Fibronectin type-III domain-containing protein (LRRN4) in Gallus gallus

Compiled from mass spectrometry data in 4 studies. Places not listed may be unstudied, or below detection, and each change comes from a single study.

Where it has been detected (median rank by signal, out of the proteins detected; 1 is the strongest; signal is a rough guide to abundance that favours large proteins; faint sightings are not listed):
- egg vitelline membrane | rank 82 of 120 (1 study)
- midbrain | rank 3200 of 5800 (1 study)

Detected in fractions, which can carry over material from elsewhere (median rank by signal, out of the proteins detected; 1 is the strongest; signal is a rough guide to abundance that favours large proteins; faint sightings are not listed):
- egg yolk, extracellular vesicles | rank 140 of 490 (1 study)

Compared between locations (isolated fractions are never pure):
- Gallus gallus embryo cells; migrasomes (collagen) vs cell body: 3.1× higher (n=3)
- Gallus gallus embryo cells; migrasomes (trypsin) vs cell body: 3.3× higher (n=2)